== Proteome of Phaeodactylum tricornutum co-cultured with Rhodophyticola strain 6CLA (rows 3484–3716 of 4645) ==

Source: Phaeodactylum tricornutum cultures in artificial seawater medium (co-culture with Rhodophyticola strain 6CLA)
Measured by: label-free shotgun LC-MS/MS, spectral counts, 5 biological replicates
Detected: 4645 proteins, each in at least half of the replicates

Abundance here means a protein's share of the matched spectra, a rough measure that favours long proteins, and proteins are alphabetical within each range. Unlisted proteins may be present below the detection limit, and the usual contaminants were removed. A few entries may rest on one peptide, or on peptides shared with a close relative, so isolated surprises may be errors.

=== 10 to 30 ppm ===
Ga0206392_0187 hypothetical protein [uncultured Rhodobacteriaceae sp. PT6CLA] (2746667935)
Ga0206392_0189 SSU ribosomal protein S18P [uncultured Rhodobacteriaceae sp. PT6CLA] (2746667937)
Ga0206392_0429 L-proline dehydrogenase /delta-1-pyrroline-5-carboxylate dehydrogenase [uncultured Rhodobacteriaceae sp. PT6CLA] (2746668177)
Ga0206392_0581 LSU ribosomal protein L21P [uncultured Rhodobacteriaceae sp. PT6CLA] (2746668329)
Ga0206392_0888 peroxiredoxin Q/BCP [uncultured Rhodobacteriaceae sp. PT6CLA] (2746668636)
Ga0206392_0902 protein-disulfide isomerase [uncultured Rhodobacteriaceae sp. PT6CLA] (2746668650)
Ga0206392_1330 outer membrane autotransporter protein [uncultured Rhodobacteriaceae sp. PT6CLA] (2746669078)
Ga0206392_1445 3-methyladenine DNA glycosylase AlkC [uncultured Rhodobacteriaceae sp. PT6CLA] (2746669193)
Ga0206392_1474 NADH dehydrogenase subunit D [uncultured Rhodobacteriaceae sp. PT6CLA] (2746669222)
Ga0206392_1622 SCP-2 sterol transfer family protein [uncultured Rhodobacteriaceae sp. PT6CLA] (2746669370)
Ga0206392_1789 Fe-S cluster biogenesis protein NfuA [uncultured Rhodobacteriaceae sp. PT6CLA] (2746669537)
Ga0206392_1838 DNA-binding protein H-NS [uncultured Rhodobacteriaceae sp. PT6CLA] (2746669586)
Ga0206392_1865 F-type H+-transporting ATPase subunit b [uncultured Rhodobacteriaceae sp. PT6CLA] (2746669613)
Ga0206392_1888 LSU ribosomal protein L31P [uncultured Rhodobacteriaceae sp. PT6CLA] (2746669636)
Ga0206392_2122 SSU ribosomal protein S21P [uncultured Rhodobacteriaceae sp. PT6CLA] (2746669870)
Ga0206392_2517 peptidyl-prolyl cis-trans isomerase C [uncultured Rhodobacteriaceae sp. PT6CLA] (2746670265)
Ga0206392_2656 ubiquinol-cytochrome c reductase cytochrome c1 subunit [uncultured Rhodobacteriaceae sp. PT6CLA] (2746670404)
Ga0206392_2678 2,3,4,5-tetrahydropyridine-2,6-dicarboxylate N-succinyltransferase [uncultured Rhodobacteriaceae sp. PT6CLA] (2746670426)
Ga0206392_2692 SSU ribosomal protein S20P [uncultured Rhodobacteriaceae sp. PT6CLA] (2746670440)
Ga0206392_2770 LSU ribosomal protein L20P [uncultured Rhodobacteriaceae sp. PT6CLA] (2746670518)
Ga0206392_2801 hypothetical protein [uncultured Rhodobacteriaceae sp. PT6CLA] (2746670549)
Ga0206392_2843 DNA-directed RNA polymerase subunit omega [uncultured Rhodobacteriaceae sp. PT6CLA] (2746670591)
Ga0206392_2891 transcription antitermination protein nusG [uncultured Rhodobacteriaceae sp. PT6CLA] (2746670639)
Ga0206392_2913 LSU ribosomal protein L16P [uncultured Rhodobacteriaceae sp. PT6CLA] (2746670661)
Ga0206392_2922 SSU ribosomal protein S14P [uncultured Rhodobacteriaceae sp. PT6CLA] (2746670670)
Ga0206392_2935 LSU ribosomal protein L17P [uncultured Rhodobacteriaceae sp. PT6CLA] (2746670683)
Ga0206392_3058 hypothetical protein [uncultured Rhodobacteriaceae sp. PT6CLA] (2746670806)
Ga0206392_3457 cytochrome c oxidase subunit 2 [uncultured Rhodobacteriaceae sp. PT6CLA] (2746671205)
ribosomal protein S13 (mitochondrion) (ADY18502.1)
ribosomal protein S10 (mitochondrion) (ADY18511.1)
ribosomal protein S19 (mitochondrion) (ADY18525.1)
Predicted protein {ECO:0000313 (AP3SIGMA)
Caltractin {ECO:0000313 (CATR1)
Caltractin {ECO:0000313 (CATR2)
Predicted protein {ECO:0000313 (CDKC1)
Predicted protein {ECO:0000313 (DGAT2)
Iron starvation induced protein {ECO:0000313 (ISIP2B)
Predicted protein {ECO:0000313 (Phatr3_draftJ1393.p1)
Predicted protein {ECO:0000313 (Phatr3_draftJ1396.p1)
Predicted protein {ECO:0000313 (Phatr3_draftJ1714.p1)
Predicted protein {ECO:0000313 (Phatr3_draftJ1731.p1)
Predicted protein {ECO:0000313 (Phatr3_draftJ218.p1)
Predicted protein {ECO:0000313 (Phatr3_draftJ741.p1)
Phatr3_EG00537.p1
Phatr3_EG00544.p1
Phatr3_EG00810.p1
Phatr3_EG00845.p1
Phatr3_EG00966.p1
Phatr3_EG01039.p1
Phatr3_EG01162.p1
Phatr3_EG01347.p1
Phatr3_EG01417.p1
Phatr3_EG01470.p1
Phatr3_EG01674.p1
Phatr3_EG01757.p1
Phatr3_EG02008.p1
Predicted protein {ECO:0000313 (Phatr3_EG02236.p1)
Predicted protein {ECO:0000313 (Phatr3_EG02294.p1)
Predicted protein {ECO:0000313 (Phatr3_EG02358.p1)
Predicted protein {ECO:0000313 (Phatr3_EG02370.p1)
Predicted protein {ECO:0000313 (Phatr3_EG02427.p1)
Predicted protein {ECO:0000313 (Phatr3_EG02481.p1)
Predicted protein {ECO:0000313 (Phatr3_EG02498.p1)
Predicted protein {ECO:0000313 (Phatr3_EG02554.p1)
Predicted protein {ECO:0000313 (Phatr3_EG02588.p1)
Predicted protein {ECO:0000313 (Phatr3_J10299.p1)
Predicted protein {ECO:0000313 (Phatr3_J10782.p1)
Predicted protein {ECO:0000313 (Phatr3_J10821.p1)
Predicted protein {ECO:0000313 (Phatr3_J1174.p1)
Serine/threonine-protein phosphatase {ECO:0000256 (Phatr3_J11777.p1)
Predicted protein {ECO:0000313 (Phatr3_J11916.p1)
Predicted protein {ECO:0000313 (Phatr3_J11954.p1)
Phatr3_J12097.p1
Predicted protein {ECO:0000313 (Phatr3_J12161.p1)
Predicted protein {ECO:0000313 (Phatr3_J12533.p1)
Predicted protein {ECO:0000313 (Phatr3_J12731.p1)
Predicted protein {ECO:0000313 (Phatr3_J12810.p1)
Predicted protein {ECO:0000313 (Phatr3_J13125.p1)
Predicted protein {ECO:0000313 (Phatr3_J13157.p1)
Predicted protein {ECO:0000313 (Phatr3_J13205.p1)
Predicted protein {ECO:0000313 (Phatr3_J13445.p1)
Predicted protein {ECO:0000313 (Phatr3_J13741.p1)
Predicted protein {ECO:0000313 (Phatr3_J13779.p1)
Predicted protein {ECO:0000313 (Phatr3_J13897.p1)
Predicted protein {ECO:0000313 (Phatr3_J14163.p1)
Predicted protein {ECO:0000313 (Phatr3_J14212.p1)
Predicted protein {ECO:0000313 (Phatr3_J14477.p1)
Predicted protein {ECO:0000313 (Phatr3_J14549.p1)
Predicted protein {ECO:0000313 (Phatr3_J14712.p1)
Predicted protein {ECO:0000313 (Phatr3_J14771.p1)
Predicted protein {ECO:0000313 (Phatr3_J16008.p1)
Predicted protein {ECO:0000313 (Phatr3_J19579.p1)
Predicted protein {ECO:0000313 (Phatr3_J2037.p1)
Predicted protein {ECO:0000313 (Phatr3_J21983.p1)
Phatr3_J22609.p1
Predicted protein {ECO:0000313 (Phatr3_J23672.p1)
Predicted protein {ECO:0000313 (Phatr3_J24748.p1)
Predicted protein {ECO:0000313 (Phatr3_J24922.p1)
Predicted protein {ECO:0000313 (Phatr3_J25739.p1)
Predicted protein {ECO:0000313 (Phatr3_J25840.p1)
Serine/threonine-protein phosphatase {ECO:0000256 (Phatr3_J29561.p1)
Predicted protein {ECO:0000313 (Phatr3_J30092.p1)
Predicted protein {ECO:0000313 (Phatr3_J31663.p1)
Predicted protein {ECO:0000313 (Phatr3_J32345.p1)
Predicted protein {ECO:0000313 (Phatr3_J33186.p1)
Predicted protein {ECO:0000313 (Phatr3_J33540.p1)
Predicted protein {ECO:0000313 (Phatr3_J33756.p1)
Predicted protein {ECO:0000313 (Phatr3_J34647.p1)
Predicted protein {ECO:0000313 (Phatr3_J35592.p1)
Predicted protein {ECO:0000313 (Phatr3_J35810.p1)
Predicted protein {ECO:0000313 (Phatr3_J36434.p1)
Predicted protein {ECO:0000313 (Phatr3_J36801.p1)
Glycerol-3-phosphate dehydrogenase (Phatr3_J36821.p1)
Predicted protein {ECO:0000313 (Phatr3_J36903.p1)
Predicted protein {ECO:0000313 (Phatr3_J3692.p1)
Predicted protein {ECO:0000313 (Phatr3_J36940.p1)
Predicted protein {ECO:0000313 (Phatr3_J37443.p1)
Predicted protein {ECO:0000313 (Phatr3_J37549.p1)
Predicted protein {ECO:0000313 (Phatr3_J38209.p1)
Phatr3_J38884.p1
Predicted protein {ECO:0000313 (Phatr3_J39993.p1)
Predicted protein {ECO:0000313 (Phatr3_J40329.p1)
Predicted protein {ECO:0000313 (Phatr3_J41079.p1)
Predicted protein {ECO:0000313 (Phatr3_J42432.p1)
Predicted protein {ECO:0000313 (Phatr3_J42440.p1)
Predicted protein {ECO:0000313 (Phatr3_J42518.p1)
Predicted protein {ECO:0000313 (Phatr3_J42564.p1)
Predicted protein {ECO:0000313 (Phatr3_J42818.p1)
Predicted protein {ECO:0000313 (Phatr3_J4286.p1)
Predicted protein {ECO:0000313 (Phatr3_J42897.p1)
Predicted protein {ECO:0000313 (Phatr3_J42906.p1)
Predicted protein {ECO:0000313 (Phatr3_J43026.p1)
Predicted protein {ECO:0000313 (Phatr3_J43127.p1)
Predicted protein {ECO:0000313 (Phatr3_J43144.p1)
Predicted protein {ECO:0000313 (Phatr3_J43158.p1)
Predicted protein {ECO:0000313 (Phatr3_J43175.p1)
Predicted protein {ECO:0000313 (Phatr3_J43280.p1)
Predicted protein {ECO:0000313 (Phatr3_J43283.p1)
Predicted protein {ECO:0000313 (Phatr3_J43299.p1)
Predicted protein {ECO:0000313 (Phatr3_J43398.p1)
Predicted protein {ECO:0000313 (Phatr3_J43416.p1)
Predicted protein {ECO:0000313 (Phatr3_J43432.p1)
Predicted protein {ECO:0000313 (Phatr3_J43718.p1)
Predicted protein {ECO:0000313 (Phatr3_J43827.p1)
Predicted protein {ECO:0000313 (Phatr3_J43863.p1)
Predicted protein {ECO:0000313 (Phatr3_J43896.p1)
Phatr3_J44041.p1
Predicted protein {ECO:0000313 (Phatr3_J44121.p1)
Phatr3_J44151.p1
Predicted protein {ECO:0000313 (Phatr3_J44223.p1)
Predicted protein {ECO:0000313 (Phatr3_J44279.p1)
Predicted protein {ECO:0000313 (Phatr3_J44305.p1)
Predicted protein {ECO:0000313 (Phatr3_J44312.p1)
Predicted protein {ECO:0000313 (Phatr3_J44338.p1)
Predicted protein {ECO:0000313 (Phatr3_J44507.p1)
Predicted protein {ECO:0000313 (Phatr3_J44738.p1)
Predicted protein {ECO:0000313 (Phatr3_J44782.p1)
Predicted protein {ECO:0000313 (Phatr3_J44797.p1)
Phatr3_J44818.p1
Predicted protein {ECO:0000313 (Phatr3_J44922.p1)
Predicted protein {ECO:0000313 (Phatr3_J44999.p1)
Predicted protein {ECO:0000313 (Phatr3_J45316.p1)
Predicted protein {ECO:0000313 (Phatr3_J45400.p1)
Predicted protein {ECO:0000313 (Phatr3_J45623.p1)
Predicted protein {ECO:0000313 (Phatr3_J45939.p1)
Predicted protein {ECO:0000313 (Phatr3_J46028.p1)
Predicted protein {ECO:0000313 (Phatr3_J46086.p1)
Predicted protein {ECO:0000313 (Phatr3_J46109.p1)
Predicted protein {ECO:0000313 (Phatr3_J46204.p1)
Predicted protein {ECO:0000313 (Phatr3_J46524.p1)
Predicted protein {ECO:0000313 (Phatr3_J46719.p1)
Predicted protein {ECO:0000313 (Phatr3_J46855.p1)
Predicted protein {ECO:0000313 (Phatr3_J46872.p1)
Predicted protein {ECO:0000313 (Phatr3_J46888.p1)
Predicted protein {ECO:0000313 (Phatr3_J47041.p1)
Predicted protein {ECO:0000313 (Phatr3_J47271.p1)
Predicted protein {ECO:0000313 (Phatr3_J47536.p1)
Predicted protein {ECO:0000313 (Phatr3_J47544.p1)
Predicted protein {ECO:0000313 (Phatr3_J47820.p1)
Predicted protein {ECO:0000313 (Phatr3_J47831.p1)
Predicted protein {ECO:0000313 (Phatr3_J47845.p1)
Predicted protein {ECO:0000313 (Phatr3_J48099.p1)
Predicted protein {ECO:0000313 (Phatr3_J48118.p1)
Predicted protein {ECO:0000313 (Phatr3_J48313.p1)
Predicted protein {ECO:0000313 (Phatr3_J48580.p1)
Predicted protein {ECO:0000313 (Phatr3_J48652.p1)
Predicted protein {ECO:0000313 (Phatr3_J48684.p1)
Predicted protein {ECO:0000313 (Phatr3_J48745.p1)
Predicted protein {ECO:0000313 (Phatr3_J48747.p1)
Predicted protein {ECO:0000313 (Phatr3_J48941.p1)
Predicted protein {ECO:0000313 (Phatr3_J49057.p1)
Proteinase inhibitor {ECO:0000313 (Phatr3_J49059.p1)
Predicted protein {ECO:0000313 (Phatr3_J49073.p1)
Predicted protein {ECO:0000313 (Phatr3_J49238.p1)
Predicted protein {ECO:0000313 (Phatr3_J49316.p1)
Predicted protein {ECO:0000313 (Phatr3_J49392.p1)
Predicted protein {ECO:0000313 (Phatr3_J49528.p1)
Predicted protein {ECO:0000313 (Phatr3_J49636.p1)
Predicted protein {ECO:0000313 (Phatr3_J49678.p1)
Predicted protein {ECO:0000313 (Phatr3_J49712.p1)
Predicted protein {ECO:0000313 (Phatr3_J49767.p1)
Predicted protein {ECO:0000313 (Phatr3_J49892.p1)
Predicted protein {ECO:0000313 (Phatr3_J49913.p1)
Predicted protein {ECO:0000313 (Phatr3_J50140.p1)
Predicted protein {ECO:0000313 (Phatr3_J50177.p1)
Predicted protein {ECO:0000313 (Phatr3_J50216.p1)
Predicted protein {ECO:0000313 (Phatr3_J50456.p1)
Predicted protein {ECO:0000313 (Phatr3_J50559.p1)
Phatr3_J50604.p1
Predicted protein {ECO:0000313 (Phatr3_J50629.p1)
Predicted protein {ECO:0000313 (Phatr3_J5132.p1)
1-aminocyclopropane-1-carboxylate synthase {ECO:0000313 (Phatr3_J51422.p1)
Chloride channel protein {ECO:0000256 (Phatr3_J52412.p1)
Predicted protein {ECO:0000313 (Phatr3_J5423.p1)
Predicted protein {ECO:0000313 (Phatr3_J55114.p1)
Predicted protein {ECO:0000313 (Phatr3_J7164.p1)
Predicted protein {ECO:0000313 (Phatr3_J7966.p1)
Predicted protein {ECO:0000313 (Phatr3_J8096.p1)
Predicted protein {ECO:0000313 (Phatr3_J8765.p1)
Phatr3_J8810.p1
Predicted protein {ECO:0000313 (Phatr3_J8828.p1)
Predicted protein {ECO:0000313 (Phatr3_J9259.p1)
Predicted protein {ECO:0000313 (Phatr3_J9280.p1)
Predicted protein {ECO:0000313 (Phatr3_J9912.p1)
Cytochrome b559 subunit beta (psbF)
Predicted protein {ECO:0000313 (RFC3)
Large ribosomal subunit protein uL29c (rpl29)
Large ribosomal subunit protein bL35c (rpl35)
DNA-directed RNA polymerase subunit beta' (rpoC1)
Predicted protein {ECO:0000313 (SDER1-1)
Sensor kinase protein 4 {ECO:0000313 (SKP4)
Predicted protein {ECO:0000313 (TPT4)
ATP synthase CF0 A chain subunit IV (chloroplast) (YP_874421.1)